## Surface antigen (D15) (Fjoh_1690), Flavobacterium johnsoniae

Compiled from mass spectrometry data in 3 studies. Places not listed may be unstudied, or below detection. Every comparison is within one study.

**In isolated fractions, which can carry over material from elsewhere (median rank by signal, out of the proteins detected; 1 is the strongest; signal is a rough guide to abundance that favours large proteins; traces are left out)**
- cultured cells, outer membrane; no. 40 of 1800 (1 study)
- cultured cells, membranes; no. 160 of 1700 (2 studies, 120 to 190)
- cultured cells, soluble fraction; no. 500 of 2400 (1 study)

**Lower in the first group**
- BamA depletion (aTC removed 6 h) vs BamA induced (with aTC) [membranes of Flavobacterium johnsoniae UW101 bamA depletion strain grown in CYE medium]: 14-fold (n=3)